## Subcellular compartment assignments of proteins in unstimulated mouse kidney

Mouse kidney was homogenized and split by a sequential, detergent-based fractionation into six fractions enriched for cytosol, membrane organelles, nucleus, chromatin and insoluble material. Each fraction was measured by data-independent acquisition mass spectrometry. Proteins were assigned to a compartment from how they distributed across the fractions. These kidneys were the untreated controls of an EGF stimulation experiment.

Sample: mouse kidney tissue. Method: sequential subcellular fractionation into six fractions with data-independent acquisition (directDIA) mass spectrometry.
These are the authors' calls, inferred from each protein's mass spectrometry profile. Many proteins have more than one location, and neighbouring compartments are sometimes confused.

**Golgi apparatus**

| Symbol | Name |
| --- | --- |
| B3gat3 | Galactosylgalactosylxylosylprotein 3-beta-glucuronosyltransferase 3 |
| Bpnt2 | Golgi-resident adenosine 3',5'-bisphosphate 3'-phosphatase |
| Fam20b | Glycosaminoglycan xylosylkinase |
| Fut8 | Alpha-(1,6)-fucosyltransferase |
| Galnt1 | Polypeptide N-acetylgalactosaminyltransferase 1 |
| Golga5 | Golgin subfamily A member 5 |
| Golim4 | Golgi integral membrane protein 4 |
| Hs2st1 | Heparan sulfate 2-O-sulfotransferase 1 |
| Man1a1 | Mannosyl-oligosaccharide 1,2-alpha-mannosidase IA |
| Man1a2 | Mannosyl-oligosaccharide 1,2-alpha-mannosidase IB |
| Man2a1 | Alpha-mannosidase 2 |
| Mgat1 | Alpha-1,3-mannosyl-glycoprotein 2-beta-N-acetylglucosaminyltransferase |
| Mgat2 | Alpha-1,6-mannosyl-glycoprotein 2-beta-N-acetylglucosaminyltransferase |
| Uxs1 | UDP-glucuronic acid decarboxylase 1 |

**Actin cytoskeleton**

| Gene | Protein | Note |
| --- | --- | --- |
| Actbl2 | Beta-actin-like protein 2 |  |
| Actn1 | Alpha-actinin-1 |  |
| Actr10 | Actin-related protein 10 |  |
| Actr2 | Actin-related protein 2 |  |
| Actr3 | Actin-related protein 3 |  |
| Arpc1b | Actin-related protein 2/3 complex subunit 1B |  |
| Arpc2 | Actin-related protein 2/3 complex subunit 2 |  |
| Arpc3 | Actin-related protein 2/3 complex subunit 3 |  |
| Arpc4 | Actin-related protein 2/3 complex subunit 4 |  |
| Arpc5 | Actin-related protein 2/3 complex subunit 5 |  |
| Arpc5l | Actin-related protein 2/3 complex subunit 5-like protein |  |
| Cap1 | Adenylyl cyclase-associated protein 1 | UniProt's location: cell membrane |
| Capza1 | F-actin-capping protein subunit alpha-1 |  |
| Capza2 | F-actin-capping protein subunit alpha-2 |  |
| Capzb | F-actin-capping protein subunit beta |  |
| Cfl1 | Cofilin-1 |  |
| Cfl2 | Cofilin-2 |  |
| Coro1b | Coronin-1B |  |
| Dctn4 | Dynactin subunit 4 |  |
| Flnb | Filamin-B |  |
| Fscn1 | Fascin |  |
| Lasp1 | LIM and SH3 domain protein 1 |  |
| Pfn1 | Profilin-1 |  |
| Tln2 | Talin-2 |  |
| Tmod3 | Tropomodulin-3 |  |
| Tpm1 | Tropomyosin alpha-1 chain |  |
| Tpm3 | Tropomyosin alpha-3 chain |  |
| Tpm4 | Tropomyosin alpha-4 chain |  |

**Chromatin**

| Gene | Protein name |
| --- | --- |
| Ddx18 | ATP-dependent RNA helicase DDX18 |
| H1-2 | Histone H1.2 |
| H1-4 | Histone H1.4 |
| Hmgb2 | High mobility group protein B2 |
| Hmgb3 | High mobility group protein B3 |
| Kat8 | Histone acetyltransferase KAT8 |
| Msh2 | DNA mismatch repair protein Msh2 |
| Rif1 | Telomere-associated protein RIF1 |
| Smc1a | Structural maintenance of chromosomes protein 1A |
| Smc3 | Structural maintenance of chromosomes protein 3 |
| Smchd1 | Structural maintenance of chromosomes flexible hinge domain-containing protein 1 |
| Ssrp1 | FACT complex subunit SSRP1 |
| Supt16h | FACT complex subunit SPT16 |

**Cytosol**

| Gene | Protein name | Note |
| --- | --- | --- |
| Aars1 | Alanine--tRNA ligase, cytoplasmic |  |
| Aprt | Adenine phosphoribosyltransferase |  |
| Atg3 | Ubiquitin-like-conjugating enzyme ATG3 |  |
| Cars1 | Cysteine--tRNA ligase, cytoplasmic |  |
| Cbr1 | Carbonyl reductase [NADPH] 1 |  |
| Cdc37 | Hsp90 co-chaperone Cdc37 |  |
| Cndp2 | Cytosolic non-specific dipeptidase |  |
| Eif5b | Eukaryotic translation initiation factor 5B |  |
| Fah | Fumarylacetoacetase |  |
| Fn3krp | Ketosamine-3-kinase |  |
| Galk1 | Galactokinase |  |
| Galm | Galactose mutarotase |  |
| Gart | Trifunctional purine biosynthetic protein adenosine-3 |  |
| Gbe1 | 1,4-alpha-glucan-branching enzyme |  |
| Get4 | Golgi to ER traffic protein 4 homolog |  |
| Gfus | GDP-L-fucose synthase |  |
| Glo1 | Lactoylglutathione lyase |  |
| Gss | Glutathione synthetase |  |
| Gstt1 | Glutathione S-transferase theta-1 |  |
| Hprt1 | Hypoxanthine-guanine phosphoribosyltransferase |  |
| Hspa4 | Heat shock 70 kDa protein 4 |  |
| Impa1 | Inositol monophosphatase 1 |  |
| Impa2 | Inositol monophosphatase 2 |  |
| Mat2a | S-adenosylmethionine synthase isoform type-2 |  |
| Mpi | Mannose-6-phosphate isomerase |  |
| Naprt | Nicotinate phosphoribosyltransferase |  |
| Nrdc | Nardilysin | UniProt's location: mitochondrion and cell projection |
| Nt5c2 | Cytosolic purine 5'-nucleotidase |  |
| Oplah | 5-oxoprolinase |  |
| Pgls | 6-phosphogluconolactonase |  |
| Pgm1 | Phosphoglucomutase-1 |  |
| Pgm3 | Phosphoacetylglucosamine mutase |  |
| Phgdh | D-3-phosphoglycerate dehydrogenase |  |
| Phpt1 | 14 kDa phosphohistidine phosphatase |  |
| Ppcs | Phosphopantothenate--cysteine ligase |  |
| Prdx2 | Peroxiredoxin-2 |  |
| Psat1 | Phosphoserine aminotransferase |  |
| Qprt | Nicotinate-nucleotide pyrophosphorylase [carboxylating] |  |
| Sars1 | Serine--tRNA ligase, cytoplasmic |  |
| Taldo1 | Transaldolase |  |
| Uap1l1 | UDP-N-acetylhexosamine pyrophosphorylase-like protein 1 |  |
| Ube2m | NEDD8-conjugating enzyme Ubc12 |  |

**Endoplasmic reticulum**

| Gene | Protein |
| --- | --- |
| Alg11 | GDP-Man:Man(3)GlcNAc(2)-PP-Dol alpha-1,2-mannosyltransferase |
| Asph | Aspartyl/asparaginyl beta-hydroxylase |
| Atp2a2 | Sarcoplasmic/endoplasmic reticulum calcium ATPase 2 |
| Canx | Calnexin |
| Cnpy3 | Protein canopy homolog 3 |
| Colgalt1 | Procollagen galactosyltransferase 1 |
| Cyp51a1 | Lanosterol 14-alpha demethylase |
| Ddost | Dolichyl-diphosphooligosaccharide--protein glycosyltransferase 48 kDa subunit |
| Dhcr7 | 7-dehydrocholesterol reductase |
| Dhrs7b | Dehydrogenase/reductase SDR family member 7B |
| Edem1 | ER degradation-enhancing alpha-mannosidase-like protein 1 |
| Emc3 | ER membrane protein complex subunit 3 |
| Ephx1 | Epoxide hydrolase 1 |
| Erlec1 | Endoplasmic reticulum lectin 1 |
| Erlin1 | Erlin-1 |
| Ermp1 | Endoplasmic reticulum metallopeptidase 1 |
| Erp29 | Endoplasmic reticulum resident protein 29 |
| Erp44 | Endoplasmic reticulum resident protein 44 |
| Fkbp2 | Peptidyl-prolyl cis-trans isomerase FKBP2 |
| Fkbp9 | Peptidyl-prolyl cis-trans isomerase FKBP9 |
| Gpaa1 | GPI-anchor transamidase component GPAA1 |
| Gpat4 | Glycerol-3-phosphate acyltransferase 4 |
| H6pd | GDH/6PGL endoplasmic bifunctional protein |
| Itpr2 | Inositol 1,4,5-trisphosphate-gated calcium channel ITPR2 |
| Jagn1 | Protein jagunal homolog 1 |
| Lpgat1 | Acyl-CoA:lysophosphatidylglycerol acyltransferase 1 |
| Lss | Lanosterol synthase |
| Mia3 | Transport and Golgi organization protein 1 homolog |
| Mogs | Mannosyl-oligosaccharide glucosidase |
| Nus1 | Dehydrodolichyl diphosphate synthase complex subunit Nus1 |
| P4ha2 | Prolyl 4-hydroxylase subunit alpha-2 |
| P4hb | Protein disulfide-isomerase |
| Pdia3 | Protein disulfide-isomerase A3 |
| Pdia4 | Protein disulfide-isomerase A4 |
| Pdia5 | Protein disulfide-isomerase A5 |
| Pigs | GPI-anchor transamidase component PIGS |
| Plod1 | Procollagen-lysine,2-oxoglutarate 5-dioxygenase 1 |
| Plod2 | Procollagen-lysine,2-oxoglutarate 5-dioxygenase 2 |
| Plod3 | Multifunctional procollagen lysine hydroxylase and glycosyltransferase LH3 |
| Pofut1 | GDP-fucose protein O-fucosyltransferase 1 |
| Por | NADPH--cytochrome P450 reductase |
| Rcn1 | Reticulocalbin-1 |
| Rdh11 | Retinol dehydrogenase 11 |
| Reep6 | Receptor expression-enhancing protein 6 |
| Rpn1 | Dolichyl-diphosphooligosaccharide--protein glycosyltransferase subunit 1 |
| Sec61a1 | Protein transport protein Sec61 subunit alpha isoform 1 |
| Sec62 | Translocation protein SEC62 |
| Sec63 | Translocation protein SEC63 homolog |
| Serpinh1 | Serpin H1 |
| Sgpl1 | Sphingosine-1-phosphate lyase 1 |
| Slc27a4 | Long-chain fatty acid transport protein 4 |
| Slc33a1 | Acetyl-coenzyme A transporter 1 |
| Spcs2 | Signal peptidase complex subunit 2 |
| Spcs3 | Signal peptidase complex subunit 3 |
| Sptlc1 | Serine palmitoyltransferase 1 |
| Sptlc2 | Serine palmitoyltransferase 2 |
| Srpra | Signal recognition particle receptor subunit alpha |
| Ssr1 | Translocon-associated protein subunit alpha |
| Stt3b | Dolichyl-diphosphooligosaccharide--protein glycosyltransferase subunit STT3B |
| Tbl2 | Transducin beta-like protein 2 |
| Tecr | Very-long-chain enoyl-CoA reductase |
| Tmx1 | Thioredoxin-related transmembrane protein 1 |
| Tmx3 | Protein disulfide-isomerase TMX3 |
| Txndc12 | Thioredoxin domain-containing protein 12 |
| Txndc5 | Thioredoxin domain-containing protein 5 |
| Ubac2 | Ubiquitin-associated domain-containing protein 2 |

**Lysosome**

| Symbol | Protein name |
| --- | --- |
| Ctbs | Di-N-acetylchitobiase |
| Ctsa | Lysosomal protective protein |
| Ctsb | Cathepsin B |
| Ctsd | Cathepsin D |
| Dpp7 | Dipeptidyl peptidase 2 |
| Fuca1 | Tissue alpha-L-fucosidase |
| Gaa | Lysosomal alpha-glucosidase |
| Galns | N-acetylgalactosamine-6-sulfatase |
| Gns | N-acetylglucosamine-6-sulfatase |
| Hexa | Beta-hexosaminidase subunit alpha |
| Hexb | Beta-hexosaminidase subunit beta |
| Lipa | Lysosomal acid lipase/cholesteryl ester hydrolase |
| Man2b1 | Lysosomal alpha-mannosidase |
| Manba | Beta-mannosidase |
| Naga | Alpha-N-acetylgalactosaminidase |
| Naglu | Alpha-N-acetylglucosaminidase |
| Psap | Prosaposin |
| Scarb2 | Lysosome membrane protein 2 |
| Sidt2 | SID1 transmembrane family member 2 |
| Tpp1 | Tripeptidyl-peptidase 1 |

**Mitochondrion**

| Gene | Protein name |
| --- | --- |
| Aars2 | Alanine--tRNA ligase, mitochondrial |
| Abcb7 | Iron-sulfur clusters transporter ABCB7, mitochondrial |
| Acaa2 | 3-ketoacyl-CoA thiolase, mitochondrial |
| Acad8 | Isobutyryl-CoA dehydrogenase, mitochondrial |
| Acads | Short-chain specific acyl-CoA dehydrogenase, mitochondrial |
| Acadsb | Short/branched chain specific acyl-CoA dehydrogenase, mitochondrial |
| Acat1 | Acetyl-CoA acetyltransferase, mitochondrial |
| Aco2 | Aconitate hydratase, mitochondrial |
| Agk | Acylglycerol kinase, mitochondrial |
| Ak4 | Adenylate kinase 4, mitochondrial |
| Aldh1b1 | Aldehyde dehydrogenase X, mitochondrial |
| Aldh2 | Aldehyde dehydrogenase, mitochondrial |
| Aldh4a1 | Delta-1-pyrroline-5-carboxylate dehydrogenase, mitochondrial |
| Aldh5a1 | Succinate-semialdehyde dehydrogenase, mitochondrial |
| Atp5f1c | ATP synthase F(1) complex subunit gamma, mitochondrial |
| Atp5f1d | ATP synthase F(1) complex subunit delta, mitochondrial |
| Atp5mg | ATP synthase F(0) complex subunit g, mitochondrial |
| Atp5pd | ATP synthase peripheral stalk subunit d, mitochondrial |
| Atp5pf | ATP synthase peripheral stalk subunit F6, mitochondrial |
| Bcat2 | Branched-chain-amino-acid aminotransferase, mitochondrial |
| Bckdk | Branched-chain alpha-ketoacid dehydrogenase kinase |
| Clpp | ATP-dependent Clp protease proteolytic subunit, mitochondrial |
| Clybl | Citramalyl-CoA lyase, mitochondrial |
| Coq5 | 2-methoxy-6-polyprenyl-1,4-benzoquinol methylase, mitochondrial |
| Coq8a | Atypical kinase COQ8A, mitochondrial |
| Coq9 | Ubiquinone biosynthesis protein COQ9, mitochondrial |
| Cox4i1 | Cytochrome c oxidase subunit 4 isoform 1, mitochondrial |
| Cox5b | Cytochrome c oxidase subunit 5B, mitochondrial |
| Cox6c | Cytochrome c oxidase subunit 6C |
| Cpt2 | Carnitine O-palmitoyltransferase 2, mitochondrial |
| Cs | Citrate synthase, mitochondrial |
| Cyc1 | Cytochrome c1, heme protein, mitochondrial |
| Dbt | Lipoamide acyltransferase component of branched-chain alpha-keto acid dehydrogenase complex, mitochondrial |
| Dhodh | Dihydroorotate dehydrogenase (quinone), mitochondrial |
| Dlat | Dihydrolipoyllysine-residue acetyltransferase component of pyruvate dehydrogenase complex, mitochondrial |
| Dld | Dihydrolipoyl dehydrogenase, mitochondrial |
| Dmac2l | ATP synthase subunit s, mitochondrial |
| Echs1 | Enoyl-CoA hydratase, mitochondrial |
| Eci1 | Enoyl-CoA delta isomerase 1, mitochondrial |
| Etfa | Electron transfer flavoprotein subunit alpha, mitochondrial |
| Etfdh | Electron transfer flavoprotein-ubiquinone oxidoreductase, mitochondrial |
| Fdxr | NADPH:adrenodoxin oxidoreductase, mitochondrial |
| Fech | Ferrochelatase, mitochondrial |
| Gatb | Glutamyl-tRNA(Gln) amidotransferase subunit B, mitochondrial |
| Glud1 | Glutamate dehydrogenase 1, mitochondrial |
| Gpd2 | Glycerol-3-phosphate dehydrogenase, mitochondrial |
| Hadha | Trifunctional enzyme subunit alpha, mitochondrial |
| Hibch | 3-hydroxyisobutyryl-CoA hydrolase, mitochondrial |
| Idh3a | Isocitrate dehydrogenase [NAD] subunit alpha, mitochondrial |
| Idh3b | Isocitrate dehydrogenase [NAD] subunit, mitochondrial |
| Idh3g | Isocitrate dehydrogenase [NAD] subunit gamma 1, mitochondrial |
| Ivd | Isovaleryl-CoA dehydrogenase, mitochondrial |
| Lars2 | Probable leucine--tRNA ligase, mitochondrial |
| Letm1 | Mitochondrial proton/calcium exchanger protein |
| Me2 | NAD-dependent malic enzyme, mitochondrial |
| Mmut | Methylmalonyl-CoA mutase, mitochondrial |
| Mpc2 | Mitochondrial pyruvate carrier 2 |
| Mtif2 | Translation initiation factor IF-2, mitochondrial |
| Nadk2 | NAD kinase 2, mitochondrial |
| Ndufa10 | NADH dehydrogenase [ubiquinone] 1 alpha subcomplex subunit 10, mitochondrial |
| Ndufa2 | NADH dehydrogenase [ubiquinone] 1 alpha subcomplex subunit 2 |
| Ndufa3 | NADH dehydrogenase [ubiquinone] 1 alpha subcomplex subunit 3 |
| Ndufb3 | NADH dehydrogenase [ubiquinone] 1 beta subcomplex subunit 3 |
| Ndufs2 | NADH dehydrogenase [ubiquinone] iron-sulfur protein 2, mitochondrial |
| Ndufs4 | NADH dehydrogenase [ubiquinone] iron-sulfur protein 4, mitochondrial |
| Ndufs6 | NADH dehydrogenase [ubiquinone] iron-sulfur protein 6, mitochondrial |
| Ndufs7 | NADH dehydrogenase [ubiquinone] iron-sulfur protein 7, mitochondrial |
| Ndufs8 | NADH dehydrogenase [ubiquinone] iron-sulfur protein 8, mitochondrial |
| Ndufv2 | NADH dehydrogenase [ubiquinone] flavoprotein 2, mitochondrial |
| Oat | Ornithine aminotransferase, mitochondrial |
| Ogdh | 2-oxoglutarate dehydrogenase complex component E1 |
| Oxct1 | Succinyl-CoA:3-ketoacid coenzyme A transferase 1, mitochondrial |
| Pck2 | Phosphoenolpyruvate carboxykinase [GTP], mitochondrial |
| Pdhx | Pyruvate dehydrogenase protein X component, mitochondrial |
| Pdk1 | [Pyruvate dehydrogenase (acetyl-transferring)] kinase isozyme 1, mitochondrial |
| Pdk3 | [Pyruvate dehydrogenase (acetyl-transferring)] kinase isozyme 3, mitochondrial |
| Pdp1 | [Pyruvate dehydrogenase [acetyl-transferring]]-phosphatase 1, mitochondrial |
| Pitrm1 | Presequence protease, mitochondrial |
| Pmpca | Mitochondrial-processing peptidase subunit alpha |
| Pmpcb | Mitochondrial-processing peptidase subunit beta |
| Polrmt | DNA-directed RNA polymerase, mitochondrial |
| Ppif | Peptidyl-prolyl cis-trans isomerase F, mitochondrial |
| Rars2 | Probable arginine--tRNA ligase, mitochondrial |
| Sco2 | Protein SCO2 homolog, mitochondrial |
| Sdha | Succinate dehydrogenase [ubiquinone] flavoprotein subunit, mitochondrial |
| Slc25a1 | Tricarboxylate transport protein, mitochondrial |
| Slc25a24 | Mitochondrial adenyl nucleotide antiporter SLC25A24 |
| Sqor | Sulfide:quinone oxidoreductase, mitochondrial |
| Suclg1 | Succinate--CoA ligase [ADP/GDP-forming] subunit alpha, mitochondrial |
| Timm10 | Mitochondrial import inner membrane translocase subunit Tim10 |
| Timm13 | Mitochondrial import inner membrane translocase subunit Tim13 |
| Timm17b | Mitochondrial import inner membrane translocase subunit Tim17-B |
| Timm23 | Mitochondrial import inner membrane translocase subunit Tim23 |
| Timm44 | Mitochondrial import inner membrane translocase subunit TIM44 |
| Timm50 | Mitochondrial import inner membrane translocase subunit TIM50 |
| Timm8b | Mitochondrial import inner membrane translocase subunit Tim8 B |
| Timm9 | Mitochondrial import inner membrane translocase subunit Tim9 |
| Tomm40 | Mitochondrial import receptor subunit TOM40 homolog |
| Tomm70 | Mitochondrial import receptor subunit TOM70 |
| Tsfm | Elongation factor Ts, mitochondrial |
| Tufm | Elongation factor Tu, mitochondrial |
| Uqcrc1 | Cytochrome b-c1 complex subunit 1, mitochondrial |
| Uqcrc2 | Cytochrome b-c1 complex subunit 2, mitochondrial |
| Uqcrfs1 | Cytochrome b-c1 complex subunit Rieske, mitochondrial |

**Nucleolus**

| Gene name | Protein |
| --- | --- |
| Ddx21 | Nucleolar RNA helicase 2 |
| Ddx50 | ATP-dependent RNA helicase DDX50 |
| Nat10 | RNA cytidine acetyltransferase |
| Nop56 | Nucleolar protein 56 |
| Nvl | Nuclear valosin-containing protein-like |
| Pspc1 | Paraspeckle component 1 |
| Sin3a | Paired amphipathic helix protein Sin3a |
| Top1 | DNA topoisomerase 1 |

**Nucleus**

| Gene | Name |
| --- | --- |
| Brd3 | Bromodomain-containing protein 3 |
| Cdkn2aip | CDKN2A-interacting protein |
| Foxk1 | Forkhead box protein K1 |
| Gatad2a | Transcriptional repressor p66 alpha |
| Gatad2b | Transcriptional repressor p66-beta |
| Gtf2f2 | General transcription factor IIF subunit 2 |
| H1-0 | Histone H1.0 |
| H1-5 | Histone H1.5 |
| H4c1 | Histone H4 |
| Hp1bp3 | Heterochromatin protein 1-binding protein 3 |
| Kdm1a | Lysine-specific histone demethylase 1A |
| Lemd3 | Inner nuclear membrane protein Man1 |
| Lmna | Prelamin-A/C |
| Lmnb1 | Lamin-B1 |
| Lmnb2 | Lamin-B2 |
| Mta2 | Metastasis-associated protein MTA2 |
| Nup155 | Nuclear pore complex protein Nup155 |
| Nup93 | Nuclear pore complex protein Nup93 |
| Pds5a | Sister chromatid cohesion protein PDS5 homolog A |
| Pds5b | Sister chromatid cohesion protein PDS5 homolog B |
| Polr2a | DNA-directed RNA polymerase II subunit RPB1 |
| Psip1 | PC4 and SFRS1-interacting protein |
| Rad21 | Double-strand-break repair protein rad21 homolog |
| Rfc2 | Replication factor C subunit 2 |
| Rfc3 | Replication factor C subunit 3 |
| Rfc5 | Replication factor C subunit 5 |
| Smarca5 | SWI/SNF-related matrix-associated actin-dependent regulator of chromatin subfamily A member 5 |
| Smarcc1 | SWI/SNF complex subunit SMARCC1 |
| Smc6 | Structural maintenance of chromosomes protein 6 |
| Snu13 | NHP2-like protein 1 |
| Snw1 | SNW domain-containing protein 1 |
| Tcea1 | Transcription elongation factor A protein 1 |
| Terf2 | Telomeric repeat-binding factor 2 |
| Thoc1 | THO complex subunit 1 |
| Thoc5 | THO complex subunit 5 homolog |
| Yy1 | Transcriptional repressor protein YY1 |

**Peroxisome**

| Gene name | Protein |
| --- | --- |
| Acot8 | Acyl-coenzyme A thioesterase 8 |
| Acox1 | Peroxisomal acyl-coenzyme A oxidase 1 |
| Acox3 | Peroxisomal acyl-coenzyme A oxidase 3 |
| Agps | Alkyldihydroxyacetonephosphate synthase, peroxisomal |
| Crot | Peroxisomal carnitine O-octanoyltransferase |
| Decr2 | Peroxisomal 2,4-dienoyl-CoA reductase [(3E)-enoyl-CoA-producing] |
| Ehhadh | Peroxisomal bifunctional enzyme |
| Far1 | Fatty acyl-CoA reductase 1 |
| Hsd17b4 | Peroxisomal multifunctional enzyme type 2 |
| Lonp2 | Lon protease homolog 2, peroxisomal |
| Pecr | Peroxisomal trans-2-enoyl-CoA reductase |
| Pex1 | Peroxisomal ATPase PEX1 |
| Pex11b | Peroxisomal membrane protein 11B |
| Pex14 | Peroxisomal membrane protein PEX14 |
| Pex6 | Peroxisomal ATPase PEX6 |
| Phyh | Phytanoyl-CoA dioxygenase, peroxisomal |
| Pxmp2 | Peroxisomal membrane protein 2 |
| Pxmp4 | Peroxisomal membrane protein 4 |
| Slc25a17 | Peroxisomal membrane protein PMP34 |

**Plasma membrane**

| Symbol | Protein |
| --- | --- |
| Adam17 | Disintegrin and metalloproteinase domain-containing protein 17 |
| Atp1a1 | Sodium/potassium-transporting ATPase subunit alpha-1 |
| Atp1b1 | Sodium/potassium-transporting ATPase subunit beta-1 |
| Bcam | Basal cell adhesion molecule |
| Cd151 | CD151 antigen |
| Cdh2 | Cadherin-2 |
| Cnp | 2',3'-cyclic-nucleotide 3'-phosphodiesterase |
| Cpd | Carboxypeptidase D |
| Cpm | Carboxypeptidase M |
| Ctnnb1 | Catenin beta-1 |
| Flot1 | Flotillin-1 |
| Flot2 | Flotillin-2 |
| Gnai3 | Guanine nucleotide-binding protein G(i) subunit alpha-3 |
| Icam1 | Intercellular adhesion molecule 1 |
| Itga2 | Integrin alpha-2 |
| Itga5 | Integrin alpha-5 |
| Itga6 | Integrin alpha-6 |
| Itgb1 | Integrin beta-1 |
| Itgb5 | Integrin beta-5 |
| L1cam | Neural cell adhesion molecule L1 |
| Lnpep | Leucyl-cystinyl aminopeptidase |
| Mrc2 | C-type mannose receptor 2 |
| Myadm | Myeloid-associated differentiation marker |
| Nectin2 | Nectin-2 |
| Negr1 | Neuronal growth regulator 1 |
| Nptn | Neuroplastin |
| Nrp1 | Neuropilin-1 |
| Nt5e | 5'-nucleotidase |
| Pkp4 | Plakophilin-4 |
| Plp2 | Proteolipid protein 2 |
| Plxna1 | Plexin-A1 |
| Ptprk | Receptor-type tyrosine-protein phosphatase kappa |
| Ralb | Ras-related protein Ral-B |
| Rhog | Rho-related GTP-binding protein RhoG |
| Slc2a1 | Solute carrier family 2, facilitated glucose transporter member 1 |
| Slc39a6 | Zinc transporter ZIP6 |
| Snap23 | Synaptosomal-associated protein 23 |
| Stom | Stomatin |
| Stx4 | Syntaxin-4 |
| Tmem51 | Transmembrane protein 51 |

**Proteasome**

| Gene | Protein name |
| --- | --- |
| Psma1 | Proteasome subunit alpha type-1 |
| Psma2 | Proteasome subunit alpha type-2 |
| Psma4 | Proteasome subunit alpha type-4 |
| Psma5 | Proteasome subunit alpha type-5 |
| Psma6 | Proteasome subunit alpha type-6 |
| Psma7 | Proteasome subunit alpha type-7 |
| Psmb1 | Proteasome subunit beta type-1 |
| Psmb2 | Proteasome subunit beta type-2 |
| Psmb3 | Proteasome subunit beta type-3 |
| Psmb4 | Proteasome subunit beta type-4 |
| Psmb6 | Proteasome subunit beta type-6 |
| Psmb7 | Proteasome subunit beta type-7 |
| Psmb8 | Proteasome subunit beta type-8 |
| Psmc1 | 26S proteasome regulatory subunit 4 |
| Psmc2 | 26S proteasome regulatory subunit 7 |
| Psmc4 | 26S proteasome regulatory subunit 6B |
| Psmd1 | 26S proteasome non-ATPase regulatory subunit 1 |
| Psmd11 | 26S proteasome non-ATPase regulatory subunit 11 |
| Psmd12 | 26S proteasome non-ATPase regulatory subunit 12 |
| Psmd13 | 26S proteasome non-ATPase regulatory subunit 13 |
| Psmd14 | 26S proteasome non-ATPase regulatory subunit 14 |
| Psmd2 | 26S proteasome non-ATPase regulatory subunit 2 |
| Psmd3 | 26S proteasome non-ATPase regulatory subunit 3 |
| Psmd4 | 26S proteasome non-ATPase regulatory subunit 4 |
| Psmd6 | 26S proteasome non-ATPase regulatory subunit 6 |
| Psmd7 | 26S proteasome non-ATPase regulatory subunit 7 |
| Psmd8 | 26S proteasome non-ATPase regulatory subunit 8 |
| Psme1 | Proteasome activator complex subunit 1 |
| Psme2 | Proteasome activator complex subunit 2 |
| Psme3 | Proteasome activator complex subunit 3 |

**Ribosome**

| Gene | Description | Note |
| --- | --- | --- |
| Rpl10 | Large ribosomal subunit protein uL16 |  |
| Rpl10a | Large ribosomal subunit protein uL1 |  |
| Rpl12 | Large ribosomal subunit protein uL11 |  |
| Rpl13 | Large ribosomal subunit protein eL13 |  |
| Rpl14 | Large ribosomal subunit protein eL14 |  |
| Rpl15 | Large ribosomal subunit protein eL15 |  |
| Rpl18 | Large ribosomal subunit protein eL18 |  |
| Rpl18a | Large ribosomal subunit protein eL20 |  |
| Rpl19 | Large ribosomal subunit protein eL19 |  |
| Rpl21 | Large ribosomal subunit protein eL21 |  |
| Rpl22 | Large ribosomal subunit protein eL22 |  |
| Rpl23 | Large ribosomal subunit protein uL14 |  |
| Rpl23a | Large ribosomal subunit protein uL23 |  |
| Rpl24 | Large ribosomal subunit protein eL24 |  |
| Rpl27 | Large ribosomal subunit protein eL27 |  |
| Rpl27a | Large ribosomal subunit protein uL15 |  |
| Rpl28 | Large ribosomal subunit protein eL28 |  |
| Rpl3 | Large ribosomal subunit protein uL3 |  |
| Rpl30 | Large ribosomal subunit protein eL30 |  |
| Rpl31 | Large ribosomal subunit protein eL31 |  |
| Rpl32 | Large ribosomal subunit protein eL32 |  |
| Rpl34 | Large ribosomal subunit protein eL34 |  |
| Rpl35 | Large ribosomal subunit protein uL29 |  |
| Rpl35a | Large ribosomal subunit protein eL33 |  |
| Rpl36 | Large ribosomal subunit protein eL36 |  |
| Rpl37a | Large ribosomal subunit protein eL43 |  |
| Rpl38 | Large ribosomal subunit protein eL38 |  |
| Rpl4 | Large ribosomal subunit protein uL4 |  |
| Rpl5 | Large ribosomal subunit protein uL18 |  |
| Rpl6 | Large ribosomal subunit protein eL6 |  |
| Rpl7 | Large ribosomal subunit protein uL30 |  |
| Rpl7a | Large ribosomal subunit protein eL8 |  |
| Rpl8 | Large ribosomal subunit protein uL2 |  |
| Rplp0 | Large ribosomal subunit protein uL10 |  |
| Rplp2 | Large ribosomal subunit protein P2 |  |
| Rps11 | Small ribosomal subunit protein uS17 |  |
| Rps12 | Small ribosomal subunit protein eS12 | UniProt's location: nucleus and nucleolus |
| Rps13 | Small ribosomal subunit protein uS15 |  |
| Rps14 | Small ribosomal subunit protein uS11 |  |
| Rps15 | Small ribosomal subunit protein uS19 |  |
| Rps15a | Small ribosomal subunit protein uS8 |  |
| Rps16 | Small ribosomal subunit protein uS9 |  |
| Rps19 | Small ribosomal subunit protein eS19 |  |
| Rps2 | Small ribosomal subunit protein uS5 |  |
| Rps20 | Small ribosomal subunit protein uS10 |  |
| Rps21 | Small ribosomal subunit protein eS21 |  |
| Rps23 | Small ribosomal subunit protein uS12 |  |
| Rps25 | Small ribosomal subunit protein eS25 |  |
| Rps26 | Small ribosomal subunit protein eS26 |  |
| Rps27 | Small ribosomal subunit protein eS27 |  |
| Rps28 | Small ribosomal subunit protein eS28 |  |
| Rps29 | Small ribosomal subunit protein uS14 |  |
| Rps3 | Small ribosomal subunit protein uS3 |  |
| Rps3a | Small ribosomal subunit protein eS1 |  |
| Rps4x | Small ribosomal subunit protein eS4 |  |
| Rps5 | Small ribosomal subunit protein uS7 |  |
| Rps6 | Small ribosomal subunit protein eS6 |  |
| Rps8 | Small ribosomal subunit protein eS8 |  |
| Rps9 | Small ribosomal subunit protein uS4 |  |
| Rpsa | Small ribosomal subunit protein uS2 |  |

The assignments follow textbook localization: glycosyltransferases and mannosidases in the Golgi, oligosaccharyltransferase and glycosylation enzymes in the ER, acid hydrolases in lysosomes, and beta-oxidation enzymes and PEX proteins in peroxisomes. Each protein gets a single label, so some are approximate. DDX18 is mainly nucleolar rather than chromatin-bound, and PSPC1 and SIN3A belong to nuclear bodies and complexes rather than strictly the nucleolus.